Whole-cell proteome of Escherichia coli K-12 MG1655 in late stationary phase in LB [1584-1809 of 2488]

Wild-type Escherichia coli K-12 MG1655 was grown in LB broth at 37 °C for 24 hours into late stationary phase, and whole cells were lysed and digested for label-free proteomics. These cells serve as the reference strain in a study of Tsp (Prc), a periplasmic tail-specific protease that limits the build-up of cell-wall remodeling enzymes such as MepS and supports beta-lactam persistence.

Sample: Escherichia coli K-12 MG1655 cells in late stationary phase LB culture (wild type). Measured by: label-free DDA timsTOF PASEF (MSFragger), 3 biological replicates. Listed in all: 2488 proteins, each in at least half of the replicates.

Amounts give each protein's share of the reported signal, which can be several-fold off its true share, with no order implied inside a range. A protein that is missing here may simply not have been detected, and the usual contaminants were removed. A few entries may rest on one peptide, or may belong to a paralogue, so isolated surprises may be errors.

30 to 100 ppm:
symbol	protein_name
alr	Alanine racemase, biosynthetic
apaH	Bis(5'-nucleosyl)-tetraphosphatase, symmetrical
argD	Acetylornithine/succinyldiaminopimelate aminotransferase
arsC	Arsenate reductase
astE	Succinylglutamate desuccinylase
birA	Bifunctional ligase/repressor BirA
chbB	PTS system N,N'-diacetylchitobiose-specific EIIB component
cmoM	tRNA 5-carboxymethoxyuridine methyltransferase
cobT	Nicotinate-nucleotide--dimethylbenzimidazole phosphoribosyltransferase
dcuR	Transcriptional regulatory protein DcuR
dnaX	DNA polymerase III subunit tau
dusB	tRNA-dihydrouridine synthase B
ebgR	HTH-type transcriptional regulator EbgR
emtA	Endo-type membrane-bound lytic murein transglycosylase A
entA	2,3-dihydro-2,3-dihydroxybenzoate dehydrogenase
fepB	Ferric enterobactin-binding periplasmic protein FepB
frmB	S-formylglutathione hydrolase FrmB
fsaB	Fructose-6-phosphate aldolase 2
glcE	Glycolate oxidase subunit GlcE
glnD	Bifunctional uridylyltransferase/uridylyl-removing enzyme
glsA1	Glutaminase 1
ispU	Ditrans,polycis-undecaprenyl-diphosphate synthase ((2E,6E)-farnesyl-diphosphate specific)
ldcA	Murein tetrapeptide carboxypeptidase
lgt	Phosphatidylglycerol--prolipoprotein diacylglyceryl transferase
lnt	Apolipoprotein N-acyltransferase
lolE	Lipoprotein-releasing system transmembrane protein LolE
mdaB	NADPH:quinone oxidoreductase MdaB
menD	2-succinyl-5-enolpyruvyl-6-hydroxy-3-cyclohexene-1-carboxylate synthase
metB	Cystathionine gamma-synthase
metN	Methionine import ATP-binding protein MetN
mhpR	DNA-binding transcriptional activator MhpR
mnmC	tRNA 5-methylaminomethyl-2-thiouridine biosynthesis bifunctional protein MnmC
moeB	Molybdopterin-synthase adenylyltransferase
msrP	Protein-methionine-sulfoxide reductase catalytic subunit MsrP
murI	Glutamate racemase
mutH	DNA mismatch repair protein MutH
napC	Cytochrome c-type protein NapC
nemA	N-ethylmaleimide reductase
nsrR	HTH-type transcriptional repressor NsrR
nudF	ADP-ribose pyrophosphatase
pdxK	Pyridoxine/pyridoxal/pyridoxamine kinase
pic	Serine protease pic autotransporter
preA	NAD-dependent dihydropyrimidine dehydrogenase subunit PreA
proW	Glycine betaine/proline betaine transport system permease protein ProW
purF	Amidophosphoribosyltransferase
puuD	Gamma-glutamyl-gamma-aminobutyrate hydrolase PuuD
queA	S-adenosylmethionine:tRNA ribosyltransferase-isomerase
rlmF	Ribosomal RNA large subunit methyltransferase F
rlmH	Ribosomal RNA large subunit methyltransferase H
rmuC	DNA recombination protein RmuC
rseA	Anti-sigma-E factor RseA
rssA	NTE family protein RssA
smrB	Ribosome rescue factor SmrB
ssnA	Putative aminohydrolase SsnA
tolR	Tol-Pal system protein TolR
tusB	Protein TusB
tusE	Sulfurtransferase TusE
waaF	Lipopolysaccharide heptosyltransferase 2
waaS	Lipopolysaccharide core biosynthesis protein WaaS
waaU	Putative lipopolysaccharide heptosyltransferase 4
xseA	Exodeoxyribonuclease 7 large subunit
yacL	UPF0231 protein YacL
yahJ	Uncharacterized protein YahJ
yajI	Uncharacterized lipoprotein YajI
ybgA	Uncharacterized protein YbgA
ybhK	Putative gluconeogenesis factor
ybiU	Uncharacterized protein YbiU
ycbB	Probable L,D-transpeptidase YcbB
yciT	Uncharacterized HTH-type transcriptional regulator YciT
yciU	Putative double-stranded DNA mimic protein YciU
ydcI	Uncharacterized HTH-type transcriptional regulator YdcI
yddE	Uncharacterized isomerase YddE
yecJ	Uncharacterized protein YecJ
yejA	Uncharacterized protein YejA
ygeW	Putative carbamoyltransferase YgeW
ygiS	Probable deoxycholate-binding periplasmic protein YgiS
yoaF	Uncharacterized protein YoaF

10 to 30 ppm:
gene	description
aaeR	HTH-type transcriptional activator AaeR
aas	Bifunctional protein Aas
ade	Adenine deaminase
alaA	Glutamate-pyruvate aminotransferase AlaA
alkA	DNA-3-methyladenine glycosylase 2
araB	Ribulokinase
argB	Acetylglutamate kinase
argI	Ornithine carbamoyltransferase
bamE	Outer membrane protein assembly factor BamE
barA	Signal transduction histidine-protein kinase BarA
basR	Transcriptional regulatory protein BasR
bsmA	Lipoprotein BsmA
btsR	Transcriptional regulatory protein BtsR
caiD	Carnitinyl-CoA dehydratase
cdh	CDP-diacylglycerol pyrophosphatase
cecR	HTH-type transcriptional dual regulator CecR
cheR	Chemotaxis protein methyltransferase
cohE	Prophage repressor CohE
dcm	DNA-cytosine methyltransferase
dgoR	Galactonate operon transcriptional repressor
dmsD	Tat proofreading chaperone DmsD
dppB	Dipeptide transport system permease protein DppB
dsbD	Thiol:disulfide interchange protein DsbD
dsbE	Thiol:disulfide interchange protein DsbE
ebgC	Evolved beta-galactosidase subunit beta
entE	Enterobactin synthase component E
envC	Murein hydrolase activator EnvC
erfK	Probable L,D-transpeptidase ErfK/SrfK
eutM	Bacterial microcompartment shell protein EutM
exbD	Biopolymer transport protein ExbD
exoX	Exodeoxyribonuclease 10
fabR	HTH-type transcriptional repressor FabR
fadM	Long-chain acyl-CoA thioesterase FadM
flgF	Flagellar basal-body rod protein FlgF
flgI	Flagellar P-ring protein
flhA	Flagellar biosynthesis protein FlhA
fucA	L-fuculose phosphate aldolase
fumB	Fumarate hydratase class I, anaerobic
galS	HTH-type transcriptional regulator GalS
garK	Glycerate 2-kinase
glcD	Glycolate oxidase subunit GlcD
glnP	Glutamine transport system permease protein GlnP
glrR	Transcriptional regulatory protein GlrR
gppA	Guanosine-5'-triphosphate,3'-diphosphate pyrophosphatase
grxA	Glutaredoxin 1
gudX	Glucarate dehydratase-related protein
hflD	High frequency lysogenization protein HflD
hlyE	Hemolysin E, chromosomal
holE	DNA polymerase III subunit theta
ibpB	Small heat shock protein IbpB
lapA	Lipopolysaccharide assembly protein A
lasT	Uncharacterized tRNA/rRNA methyltransferase LasT
leuB	3-isopropylmalate dehydrogenase
lpxK	Tetraacyldisaccharide 4'-kinase
malZ	Maltodextrin glucosidase
mazF	Endoribonuclease toxin MazF
metC	Cystathionine beta-lyase MetC
metE	5-methyltetrahydropteroyltriglutamate--homocysteine methyltransferase
mioC	Protein MioC
moaE	Molybdopterin synthase catalytic subunit
modE	DNA-binding transcriptional dual regulator ModE
mscK	Mechanosensitive channel MscK
mscM	Miniconductance mechanosensitive channel MscM
nadK	NAD kinase
narX	Nitrate/nitrite sensor protein NarX
norR	Anaerobic nitric oxide reductase transcription regulator NorR
pdeR	Cyclic di-GMP phosphodiesterase PdeR
phoA	Alkaline phosphatase
phoU	Phosphate-specific transport system accessory protein PhoU
phrB	Deoxyribodipyrimidine photo-lyase
psuG	Pseudouridine-5'-phosphate glycosidase
puuA	Gamma-glutamylputrescine synthetase PuuA
qorB	Quinone oxidoreductase 2
qseC	Sensor protein QseC
rarA	Replication-associated recombination protein A
ratA	Ribosome association toxin RatA
rbsA	Ribose import ATP-binding protein RbsA
rcsC	Sensor histidine kinase RcsC
recC	RecBCD enzyme subunit RecC
recD	RecBCD enzyme subunit RecD
recJ	Single-stranded-DNA-specific exonuclease RecJ
rep	ATP-dependent DNA helicase Rep
rlmA	23S rRNA (guanine(745)-N(1))-methyltransferase
rmf	Ribosome modulation factor
rpiB	Ribose-5-phosphate isomerase B
rpmI	Large ribosomal subunit protein bL35
rsxG	Ion-translocating oxidoreductase complex subunit G
sbcC	Nuclease SbcCD subunit C
sbmC	DNA gyrase inhibitor
selU	tRNA 2-selenouridine synthase
speC	Constitutive ornithine decarboxylase
sppA	Protease 4
srkA	Stress response kinase A
srlR	Glucitol operon repressor
sufE	Cysteine desulfuration protein SufE
tatD	3'-5' ssDNA/RNA exonuclease TatD
tdk	Thymidine kinase
tolA	Tol-Pal system protein TolA
treF	Cytoplasmic trehalase
ubiH	2-octaprenyl-6-methoxyphenol hydroxylase
uxuR	Uxu operon transcriptional regulator
vsr	DNA mismatch endonuclease Vsr
wecF	TDP-N-acetylfucosamine:lipid II N-acetylfucosaminyltransferase
xdhB	Putative xanthine dehydrogenase FAD-binding subunit XdhB
xynR	HTH-type transcriptional regulator XynR
yaeQ	Uncharacterized protein YaeQ
yafC	Uncharacterized HTH-type transcriptional regulator YafC
yafD	UPF0294 protein YafD
yagF	D-xylonate dehydratase YagF
yaiI	UPF0178 protein YaiI
yajL	Protein/nucleic acid deglycase 3
ybcH	Uncharacterized protein YbcH
ybhA	Pyridoxal phosphate phosphatase YbhA
ybhB	UPF0098 protein YbhB
ybiO	Moderate conductance mechanosensitive channel YbiO
yciH	Uncharacterized protein YciH
yciW	Uncharacterized protein YciW
ydbH	Probable phospholipid transport protein YdbH
ydcR	Uncharacterized HTH-type transcriptional regulator YdcR
ydiH	Uncharacterized protein YdiH
ydjF	Uncharacterized HTH-type transcriptional regulator YdjF
ydjG	NADH-specific methylglyoxal reductase
yeaE	Methylglyoxal reductase YeaE
yecR	Uncharacterized protein YecR
yejL	UPF0352 protein YejL
yejM	Inner membrane protein YejM
ygbI	Uncharacterized HTH-type transcriptional regulator YgbI
ygfX	Inner membrane protein YgfX
yggU	UPF0235 protein YggU
ygiW	Protein YgiW
yhaK	Pirin-like protein YhaK
yhdP	Intermembrane phospholipid transporter YhdP
yidE	Putative transport protein YidE
yiiG	Uncharacterized protein YiiG
yjfP	Esterase YjfP
yjiL	Uncharacterized protein YjiL
yjjA	Uncharacterized protein YjjA
yjjJ	Toxin YjjJ
yjjX	Inosine/xanthosine triphosphatase
ymdB	O-acetyl-ADP-ribose deacetylase
yoaE	UPF0053 inner membrane protein YoaE
yoaH	UPF0181 protein YoaH
yobH	Uncharacterized protein YobH
ypdB	Transcriptional regulatory protein YpdB
yqgF	Putative pre-16S rRNA nuclease
yqjC	Protein YqjC
ysgA	Putative carboxymethylenebutenolidase
ytfE	Iron-sulfur cluster repair protein YtfE
znuC	Zinc import ATP-binding protein ZnuC